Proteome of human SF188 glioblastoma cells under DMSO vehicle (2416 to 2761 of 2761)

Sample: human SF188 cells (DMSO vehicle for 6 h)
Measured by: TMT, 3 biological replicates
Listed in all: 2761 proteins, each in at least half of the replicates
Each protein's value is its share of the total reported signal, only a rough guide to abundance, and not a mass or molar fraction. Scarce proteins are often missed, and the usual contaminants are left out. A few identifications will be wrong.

Opioid growth factor receptor (OGFR); 31 ppm
Transmembrane protein 201 (TMEM201); 31 ppm
Monocarboxylate transporter 4 (SLC16A3); 31 ppm
E3 ubiquitin-protein ligase ZNF598 (ZNF598); 31 ppm
Alpha-ketoglutarate-dependent dioxygenase FTO (FTO); 31 ppm
SWI/SNF-related matrix-associated actin-dependent regulator of chromatin subfamily A member 1 (SMARCA1); 31 ppm
Mannosyl-oligosaccharide 1,2-alpha-mannosidase IA (MAN1A1); 31 ppm
Lysosomal alpha-mannosidase (MAN2B1); 31 ppm
Metastasis-associated protein MTA3 (MTA3); 31 ppm
Nucleolar MIF4G domain-containing protein 1 (NOM1); 31 ppm
CDP-diacylglycerol--inositol 3-phosphatidyltransferase (CDIPT); 31 ppm
Tyrosine-protein kinase Lyn (LYN); 31 ppm
Mediator of RNA polymerase II transcription subunit 17 (MED17); 31 ppm
Solute carrier family 53 member 1 (XPR1); 31 ppm
Notchless protein homolog 1 (NLE1); 31 ppm
Serine/threonine-protein phosphatase 2B catalytic subunit beta isoform (PPP3CB); 31 ppm
Tyrosine-protein kinase CSK (CSK); 31 ppm
Neurogenic locus notch homolog protein 2 (NOTCH2); 30 ppm
ATP-dependent RNA helicase DDX55 (DDX55); 30 ppm
Maspardin (SPG21); 30 ppm
Neuroguidin (NGDN); 30 ppm
Zinc finger protein-like 1 (ZFPL1); 30 ppm
Integral membrane protein 2C (ITM2C); 30 ppm
DDB1- and CUL4-associated factor 7 (DCAF7); 30 ppm
Peptidylprolyl isomerase domain and WD repeat-containing protein 1 (PPWD1); 30 ppm
1-phosphatidylinositol 4,5-bisphosphate phosphodiesterase gamma-1 (PLCG1); 30 ppm
Ras-related protein R-Ras (RRAS); 30 ppm
Pre-mRNA-splicing factor 38B (PRPF38B); 30 ppm
Kinase D-interacting substrate of 220 kDa (KIDINS220); 30 ppm
ATP synthase mitochondrial F1 complex assembly factor 2 (ATPAF2); 30 ppm
ATP-dependent RNA helicase DHX33 (DHX33); 30 ppm
PAX3- and PAX7-binding protein 1 (PAXBP1); 30 ppm
Pre-mRNA cleavage complex 2 protein Pcf11 (PCF11); 30 ppm
FAS-associated factor 1 (FAF1); 30 ppm
Kinesin-like protein KIF14 (KIF14); 29 ppm
Protein SYS1 homolog (SYS1); 29 ppm
Polypyrimidine tract-binding protein 3 (PTBP3); 29 ppm
Golgi pH regulator B (GPR89B); 29 ppm
Patatin-like phospholipase domain-containing protein 6 (PNPLA6); 29 ppm
Discoidin, CUB and LCCL domain-containing protein 2 (DCBLD2); 29 ppm
Protein canopy homolog 4 (CNPY4); 29 ppm
Leucine-rich repeat-containing protein 40 (LRRC40); 29 ppm
Alpha-mannosidase 2 (MAN2A1); 29 ppm
GPI-anchor transamidase component PIGS (PIGS); 29 ppm
Tubulin-specific chaperone D (TBCD); 29 ppm
U3 small nucleolar ribonucleoprotein protein IMP4 (IMP4); 29 ppm
Mitogen-activated protein kinase kinase kinase kinase 4 (MAP4K4); 29 ppm
Costars family protein ABRACL (ABRACL); 29 ppm
Cell cycle control protein 50A (TMEM30A); 29 ppm
Bcl-2-like protein 13 (BCL2L13); 29 ppm
ADP-ribosylation factor GTPase-activating protein 1 (ARFGAP1); 29 ppm
Homeobox protein cut-like 1 (CUX1); 28 ppm, seen in 2 of 3
Required for meiotic nuclear division protein 1 homolog (RMND1); 28 ppm, seen in 2 of 3
Interferon regulatory factor 2-binding protein 2 (IRF2BP2); 28 ppm
Rho guanine nucleotide exchange factor 1 (ARHGEF1); 28 ppm
MICOS complex subunit MIC27 (APOOL); 28 ppm
BAG family molecular chaperone regulator 3 (BAG3); 28 ppm
Translin-associated protein X (TSNAX); 28 ppm
Ferrochelatase, mitochondrial (FECH); 28 ppm
Lysine-specific demethylase 3B (KDM3B); 28 ppm
A-kinase anchor protein 9 (AKAP9); 28 ppm
DNA polymerase delta catalytic subunit (POLD1); 28 ppm
Ubiquinone biosynthesis monooxygenase COQ6, mitochondrial (COQ6); 28 ppm
Wings apart-like protein homolog (WAPL); 28 ppm
Peroxisomal carnitine O-octanoyltransferase (CROT); 28 ppm
Negative elongation factor E (NELFE); 28 ppm
Cyclin-T1 (CCNT1); 28 ppm
Torsin-1B (TOR1B); 28 ppm
DNA polymerase subunit gamma-2 (POLG2); 28 ppm
Low-density lipoprotein receptor (LDLR); 28 ppm
Plasminogen activator inhibitor 1 (SERPINE1); 27 ppm
General transcription and DNA repair factor IIH helicase subunit XPD (ERCC2); 27 ppm
Neural cell adhesion molecule L1 (L1CAM); 27 ppm
V-type proton ATPase subunit C 1 (ATP6V1C1); 27 ppm
Serine/threonine-protein phosphatase 6 regulatory subunit 3 (PPP6R3); 27 ppm
Collagen alpha-1(IV) chain (COL4A1); 27 ppm
Probable arginine--tRNA ligase, mitochondrial (RARS2); 27 ppm
Zinc finger CCHC domain-containing protein 8 (ZCCHC8); 27 ppm
Jupiter microtubule associated homolog 2 (JPT2); 27 ppm
E3 ubiquitin-protein ligase NEDD4 (NEDD4); 27 ppm
L-2-hydroxyglutarate dehydrogenase, mitochondrial (L2HGDH); 27 ppm
Immunity-related GTPase family Q protein (IRGQ); 27 ppm
Peroxisomal acyl-coenzyme A oxidase 3 (ACOX3); 27 ppm
Exocyst complex component 4 (EXOC4); 27 ppm
Mitochondrial glutathione transporter SLC25A40 (SLC25A40); 27 ppm
Lysosomal Pro-X carboxypeptidase (PRCP); 26 ppm
Glutamyl-tRNA(Gln) amidotransferase subunit B, mitochondrial (GATB); 26 ppm
Nuclear receptor-binding protein (NRBP1); 26 ppm
Protein cornichon homolog 4 (CNIH4); 26 ppm
Abnormal spindle-like microcephaly-associated protein (ASPM); 26 ppm
Omega-amidase NIT2 (NIT2); 26 ppm
Lysine-specific demethylase RSBN1L (RSBN1L); 26 ppm
Protein O-mannose kinase (POMK); 26 ppm
Helicase SRCAP (SRCAP); 26 ppm
Thymidine kinase, cytosolic (TK1); 26 ppm
Zinc finger protein 106 (ZNF106); 26 ppm
Integrator complex subunit 11 (INTS11); 26 ppm
Charged multivesicular body protein 1a (CHMP1A); 26 ppm
Partitioning defective 3 homolog (PARD3); 26 ppm
V-type proton ATPase 116 kDa subunit a 2 (ATP6V0A2); 25 ppm
Thyroid transcription factor 1-associated protein 26 (CCDC59); 25 ppm
General transcription and DNA repair factor IIH helicase/translocase subunit XPB (ERCC3); 25 ppm
Chaperone Ric-8A (RIC8A); 25 ppm
ADP-ribosylation factor-like protein 3 (ARL3); 25 ppm
Pre-mRNA-processing factor 17 (CDC40); 25 ppm
Protein disulfide isomerase CRELD2 (CRELD2); 25 ppm
E3 ubiquitin-protein ligase synoviolin (SYVN1); 25 ppm
Transcription factor AP-4 (TFAP4); 25 ppm
Toll-interacting protein (TOLLIP); 25 ppm
Rho guanine nucleotide exchange factor 2 (ARHGEF2); 25 ppm
Tubulin-specific chaperone E (TBCE); 25 ppm
Transmembrane protein 106B (TMEM106B); 25 ppm
Oxysterol-binding protein-related protein 5 (OSBPL5); 25 ppm
Zinc finger protein 24 (ZNF24); 24 ppm
TraB domain-containing protein (TRABD); 24 ppm
ATP-binding cassette sub-family C member 4 (ABCC4); 24 ppm
DNA dC->dU-editing enzyme APOBEC-3B (APOBEC3B); 24 ppm
Tubulin gamma-1 chain (TUBG1); 24 ppm
Lysosomal alpha-glucosidase (GAA); 24 ppm
RNA polymerase I-specific transcription initiation factor RRN3 (RRN3); 24 ppm
Glyoxalase domain-containing protein 4 (GLOD4); 24 ppm
L-aminoadipate-semialdehyde dehydrogenase-phosphopantetheinyl transferase (AASDHPPT); 24 ppm
3-hydroxy-3-methylglutaryl-coenzyme A reductase (HMGCR); 24 ppm
Golgin subfamily A member 5 (GOLGA5); 24 ppm
Peptidyl-prolyl cis-trans isomerase-like 4 (PPIL4); 24 ppm
Pre-mRNA-splicing factor SLU7 (SLU7); 24 ppm
Fibronectin type-III domain-containing protein 3A (FNDC3A); 24 ppm
Transcription factor Sp1 (SP1); 23 ppm
GRB10-interacting GYF protein 2 (GIGYF2); 23 ppm
Ubiquinol-cytochrome c reductase complex assembly factor 1 (UQCC1); 23 ppm
ADP-ribose pyrophosphatase, mitochondrial (NUDT9); 23 ppm
Calcium-transporting ATPase type 2C member 1 (ATP2C1); 23 ppm
PEST proteolytic signal-containing nuclear protein (PCNP); 23 ppm
Triple functional domain protein (TRIO); 23 ppm
Lethal(3)malignant brain tumor-like protein 3 (L3MBTL3); 23 ppm
Protein AAR2 homolog (AAR2); 23 ppm
Protein FAM107B (FAM107B); 23 ppm
Golgi membrane protein 1 (GOLM1); 23 ppm
GPI ethanolamine phosphate transferase 2, catalytic subunit (PIGG); 23 ppm
Mitochondrial tRNA-specific 2-thiouridylase 1 (TRMU); 23 ppm
GPI-anchor transamidase (PIGK); 22 ppm
Mitochondrial inner membrane m-AAA protease component paraplegin (SPG7); 22 ppm
Cationic amino acid transporter 2 (SLC7A2); 22 ppm
Ubiquitin carboxyl-terminal hydrolase 15 (USP15); 22 ppm
Rap1 GTPase-GDP dissociation stimulator 1 (RAP1GDS1); 22 ppm
Integrin alpha-11 (ITGA11); 22 ppm
Zinc finger protein 830 (ZNF830); 22 ppm
Origin recognition complex subunit 3 (ORC3); 22 ppm
Beta-2-syntrophin (SNTB2); 22 ppm
Tensin-3 (TNS3); 22 ppm
Protein O-GlcNAcase (OGA); 22 ppm
Huntingtin-interacting protein 1 (HIP1); 22 ppm
V-type proton ATPase 116 kDa subunit a 3 (TCIRG1); 22 ppm
Smad nuclear-interacting protein 1 (SNIP1); 22 ppm
Polyamine-modulated factor 1 (PMF1); 21 ppm
Armadillo repeat-containing protein 1 (ARMC1); 21 ppm
Golgi to ER traffic protein 4 homolog (GET4); 21 ppm
Ashwin (C2orf49); 21 ppm
Peptidyl-prolyl cis-trans isomerase C (PPIC); 21 ppm
SR-related and CTD-associated factor 4 (SCAF4); 21 ppm
Tyrosine-protein phosphatase non-receptor type 2 (PTPN2); 21 ppm
General transcription factor IIH subunit 3 (GTF2H3); 21 ppm
Hepatocyte growth factor receptor (MET); 21 ppm
Integrator complex subunit 13 (INTS13); 21 ppm
Protein transport protein Sec23B (SEC23B); 21 ppm
Agrin (AGRN); 21 ppm
Adenylate kinase isoenzyme 1 (AK1); 21 ppm
Syntaxin-18 (STX18); 21 ppm
1,4-alpha-glucan-branching enzyme (GBE1); 21 ppm
Integrator complex subunit 14 (INTS14); 21 ppm
Serine/threonine-protein phosphatase 2A 65 kDa regulatory subunit A beta isoform (PPP2R1B); 21 ppm
Inner nuclear membrane protein Man1 (LEMD3); 21 ppm
tRNA (guanine(26)-N(2))-dimethyltransferase (TRMT1); 21 ppm
2'-5'-oligoadenylate synthase-like protein (OASL); 20 ppm
Nidogen-1 (NID1); 20 ppm
Phenylalanine--tRNA ligase, mitochondrial (FARS2); 20 ppm
Afadin (AFDN); 20 ppm
E1A-binding protein p400 (EP400); 20 ppm
Ubiquitin carboxyl-terminal hydrolase 3 (USP3); 20 ppm
Ubiquitin-protein ligase E3A (UBE3A); 20 ppm
FH1/FH2 domain-containing protein 1 (FHOD1); 20 ppm
Mitochondrial tRNA methylthiotransferase CDK5RAP1 (CDK5RAP1); 20 ppm
Retinol dehydrogenase 13 (RDH13); 20 ppm
Disintegrin and metalloproteinase domain-containing protein 9 (ADAM9); 20 ppm
Zinc finger CCCH domain-containing protein 4 (ZC3H4); 20 ppm
Probable E3 ubiquitin-protein ligase HERC4 (HERC4); 20 ppm
Alpha-1,6-mannosyl-glycoprotein 2-beta-N-acetylglucosaminyltransferase (MGAT2); 19 ppm
Kin of IRRE-like protein 1 (KIRREL1); 19 ppm
Unconventional myosin-Va (MYO5A); 19 ppm
Helicase MOV-10 (MOV10); 19 ppm
WD repeat-containing protein 55 (WDR55); 19 ppm
Protein furry homolog-like (FRYL); 19 ppm
Target of Myb1 membrane trafficking protein (TOM1); 19 ppm
Golgin subfamily A member 4 (GOLGA4); 19 ppm
Dolichyl-phosphate beta-glucosyltransferase (ALG5); 19 ppm
Golgi-associated plant pathogenesis-related protein 1 (GLIPR2); 19 ppm
Immunoglobulin-binding protein 1 (IGBP1); 19 ppm
Plexin-D1 (PLXND1); 18 ppm
Nuclear valosin-containing protein-like (NVL); 18 ppm
Phosphatidylinositol 4-kinase alpha (PI4KA); 18 ppm
Nucleolus and neural progenitor protein (NEPRO); 18 ppm
Zinc finger MYM-type protein 3 (ZMYM3); 18 ppm
MYG1 exonuclease (MYG1); 18 ppm
Mitogen-activated protein kinase 14 (MAPK14); 18 ppm
Ephrin type-B receptor 2 (EPHB2); 18 ppm
Prostaglandin G/H synthase 2 (PTGS2); 18 ppm
Peroxisomal leader peptide-processing protease (TYSND1); 18 ppm
Probable cytosolic iron-sulfur protein assembly protein CIAO1 (CIAO1); 17 ppm
DNA ligase 1 (LIG1); 17 ppm
Condensin complex subunit 2 (NCAPH); 17 ppm
Glutaminyl-peptide cyclotransferase-like protein (QPCTL); 17 ppm
Serine/threonine-protein kinase tousled-like 2 (TLK2); 17 ppm
Cysteine-rich motor neuron 1 protein (CRIM1); 17 ppm
N-acetylgalactosamine-6-sulfatase (GALNS); 17 ppm
Y-box-binding protein 3 (YBX3); 17 ppm
Rab3 GTPase-activating protein catalytic subunit (RAB3GAP1); 17 ppm
Golgi-specific brefeldin A-resistance guanine nucleotide exchange factor 1 (GBF1); 17 ppm
Secretory carrier-associated membrane protein 1 (SCAMP1); 17 ppm
DNA polymerase subunit gamma-1 (POLG); 17 ppm
Echinoderm microtubule-associated protein-like 4 (EML4); 17 ppm
Chromatin-remodeling ATPase INO80 (INO80); 17 ppm
UDP-glucose 4-epimerase (GALE); 16 ppm
NudC domain-containing protein 3 (NUDCD3); 16 ppm
Mediator of RNA polymerase II transcription subunit 23 (MED23); 16 ppm, seen in 2 of 3
Electrogenic aspartate/glutamate antiporter SLC25A12, mitochondrial (SLC25A12); 16 ppm
Phosphoinositide 3-kinase regulatory subunit 4 (PIK3R4); 16 ppm
Splicing factor Cactin (CACTIN); 16 ppm
Macoilin (MACO1); 16 ppm
Fibulin-1 (FBLN1); 16 ppm
Serine/threonine-protein kinase OSR1 (OXSR1); 16 ppm
Cyclin-Y (CCNY); 15 ppm
Protocadherin Fat 1 (FAT1); 15 ppm
Nuclear cap-binding protein subunit 3 (NCBP3); 15 ppm
Peptidyl-glycine alpha-amidating monooxygenase (PAM); 15 ppm
DNA-directed RNA polymerase III subunit RPC5 (POLR3E); 15 ppm
Integrator complex subunit 5 (INTS5); 15 ppm
Prolyl endopeptidase-like (PREPL); 15 ppm
Sushi domain-containing protein 5 (SUSD5); 15 ppm
Utrophin (UTRN); 15 ppm
Fumarylacetoacetase (FAH); 14 ppm
E3 ISG15--protein ligase HERC5 (HERC5); 14 ppm
Rho-related GTP-binding protein RhoB (RHOB); 14 ppm
Coiled-coil domain-containing protein 22 (CCDC22); 14 ppm
S1 RNA-binding domain-containing protein 1 (SRBD1); 14 ppm
Bromodomain-containing protein 1 (BRD1); 14 ppm
Receptor expression-enhancing protein 4 (REEP4); 14 ppm
Condensin-2 complex subunit D3 (NCAPD3); 14 ppm
Mediator of RNA polymerase II transcription subunit 24 (MED24); 14 ppm
Transmembrane prolyl 4-hydroxylase (P4HTM); 14 ppm
Cell division cycle protein 23 homolog (CDC23); 14 ppm
Histone deacetylase complex subunit SAP130 (SAP130); 14 ppm
Zinc transporter ZIP1 (SLC39A1); 13 ppm
Retinoblastoma-associated protein (RB1); 13 ppm
Cytosolic acyl coenzyme A thioester hydrolase (ACOT7); 13 ppm
Insulin-like growth factor 1 receptor (IGF1R); 13 ppm
Interferon regulatory factor 2-binding protein 1 (IRF2BP1); 13 ppm
Nuclear factor related to kappa-B-binding protein (NFRKB); 13 ppm
Guanine nucleotide-exchange factor SEC12 (PREB); 13 ppm, seen in 2 of 3
Adenylate kinase isoenzyme 5 (AK5); 13 ppm
5'-nucleotidase domain-containing protein 3 (NT5DC3); 13 ppm
Glucoside xylosyltransferase 1 (GXYLT1); 13 ppm
Pre-mRNA-splicing factor ISY1 homolog (ISY1); 13 ppm
Anthrax toxin receptor 1 (ANTXR1); 13 ppm
Wolframin (WFS1); 13 ppm
E3 ubiquitin-protein ligase RAD18 (RAD18); 12 ppm
Ribonuclease T2 (RNASET2); 12 ppm
Sarcolemmal membrane-associated protein (SLMAP); 12 ppm
RNA-binding protein 45 (RBM45); 12 ppm
Transmembrane 9 superfamily member 1 (TM9SF1); 12 ppm
Tumor susceptibility gene 101 protein (TSG101); 12 ppm, seen in 2 of 3
Gamma-tubulin complex component 2 (TUBGCP2); 12 ppm
Cell division cycle-associated protein 2 (CDCA2); 12 ppm
60S ribosomal export protein NMD3 (NMD3); 12 ppm
Beta-1,3-galactosyltransferase 6 (B3GALT6); 12 ppm
Fibrillin-1 (FBN1); 12 ppm
Ubiquitin-associated protein 2 (UBAP2); 12 ppm
tRNA-splicing endonuclease subunit Sen34 (TSEN34); 12 ppm
Serine/threonine-protein kinase MRCK beta (CDC42BPB); 12 ppm, seen in 2 of 3
Proteasome assembly chaperone 1 (PSMG1); 12 ppm, seen in 2 of 3
E3 ubiquitin-protein ligase RNF213 (RNF213); 12 ppm
Mannosyl-oligosaccharide 1,2-alpha-mannosidase IB (MAN1A2); 11 ppm
Inositol polyphosphate 5-phosphatase K (INPP5K); 11 ppm, seen in 2 of 3
Nesprin-1 (SYNE1); 11 ppm
GMP reductase 2 (GMPR2); 11 ppm
Voltage-dependent calcium channel subunit alpha-2/delta-1 (CACNA2D1); 11 ppm
BRCA1-A complex subunit RAP80 (UIMC1); 11 ppm
Alpha-N-acetylglucosaminidase (NAGLU); 11 ppm
Protein transport protein Sec16A (SEC16A); 11 ppm
NudC domain-containing protein 1 (NUDCD1); 11 ppm
Phosphatidylserine lipase ABHD16A (ABHD16A); 11 ppm
Ribonuclease 3 (DROSHA); 11 ppm
Cytosolic purine 5'-nucleotidase (NT5C2); 11 ppm
Anaphase-promoting complex subunit 2 (ANAPC2); 10 ppm
Formin-like protein 2 (FMNL2); 10 ppm
Glycosaminoglycan xylosylkinase (FAM20B); 10 ppm
DnaJ homolog subfamily C member 17 (DNAJC17); 10 ppm
Katanin p60 ATPase-containing subunit A1 (KATNA1); 10 ppm
Thyroid receptor-interacting protein 11 (TRIP11); 10 ppm
SHC-transforming protein 1 (SHC1); 10 ppm
Golgin subfamily A member 3 (GOLGA3); 10 ppm
Microprocessor complex subunit DGCR8 (DGCR8); 9.9 ppm
2',5'-phosphodiesterase 12 (PDE12); 9.8 ppm
Protein kinase C and casein kinase substrate in neurons protein 3 (PACSIN3); 9.7 ppm
2-hydroxyacyl-CoA lyase 1 (HACL1); 9.5 ppm, seen in 2 of 3
Mitochondrial 10-formyltetrahydrofolate dehydrogenase (ALDH1L2); 9.5 ppm
Rho GTPase-activating protein 21 (ARHGAP21); 9.3 ppm
Armadillo repeat-containing X-linked protein 2 (ARMCX2); 9.2 ppm
Receptor-type tyrosine-protein phosphatase kappa (PTPRK); 9.2 ppm
Ankyrin repeat domain-containing protein SOWAHC (SOWAHC); 8.9 ppm
Sacsin (SACS); 8.9 ppm
5-aminolevulinate synthase, non-specific, mitochondrial (ALAS1); 8.9 ppm
Transportin-2 (TNPO2); 8.9 ppm
GTPase Era, mitochondrial (ERAL1); 8.8 ppm, seen in 2 of 3
Ankyrin repeat and KH domain-containing protein 1 (ANKHD1); 8.7 ppm, seen in 2 of 3
Exocyst complex component 5 (EXOC5); 8.7 ppm
Torsin-3A (TOR3A); 8.7 ppm
Cytospin-B (SPECC1); 8.5 ppm, seen in 2 of 3
S-adenosyl-L-methionine-dependent tRNA 4-demethylwyosine synthase TYW1 (TYW1); 8.1 ppm
Condensin-2 complex subunit H2 (NCAPH2); 8.1 ppm
Histone-lysine N-methyltransferase 2D (KMT2D); 8 ppm, seen in 2 of 3
Serine/threonine-protein kinase mTOR (MTOR); 7.6 ppm
Cyclin-G-associated kinase (GAK); 7.6 ppm
Aldehyde dehydrogenase family 16 member A1 (ALDH16A1); 7.2 ppm
Proteasome activator complex subunit 4 (PSME4); 7.1 ppm
E3 ubiquitin-protein ligase HECTD1 (HECTD1); 6.7 ppm
Bleomycin hydrolase (BLMH); 6.7 ppm, seen in 2 of 3
Laminin subunit alpha-5 (LAMA5); 6.6 ppm
Chondroitin sulfate glucuronyltransferase (CHPF2); 6.5 ppm
Phosphatidylinositol 4-kinase type 2-beta (PI4K2B); 6.3 ppm, seen in 2 of 3
E3 ubiquitin-protein ligase ZFP91 (ZFP91); 5.7 ppm
DNA-directed RNA polymerase III subunit RPC6 (POLR3F); 5.6 ppm
Interferon-induced protein with tetratricopeptide repeats 5 (IFIT5); 5.6 ppm
Thiopurine S-methyltransferase (TPMT); 5.4 ppm
Importin-11 (IPO11); 5.1 ppm
Disintegrin and metalloproteinase domain-containing protein 17 (ADAM17); 5.1 ppm
Dedicator of cytokinesis protein 4 (DOCK4); 5 ppm
Plexin-A1 (PLXNA1); 4.7 ppm
Collagen alpha-1(XVI) chain (COL16A1); 3.8 ppm
Transmembrane protein 209 (TMEM209); 3.7 ppm
Endoplasmic reticulum lectin 1 (ERLEC1); 3.5 ppm
Transmembrane protein 41B (TMEM41B); 2.8 ppm
DNA mismatch repair protein Msh3 (MSH3); 2.8 ppm
Zinc finger protein 787 (ZNF787); 2.8 ppm
Inositol 1,4,5-trisphosphate-gated calcium channel ITPR2 (ITPR2); 2.5 ppm
Urokinase-type plasminogen activator (PLAU); 2.1 ppm, seen in 2 of 3
Selenoprotein K (SELENOK); 1.2 ppm, seen in 2 of 3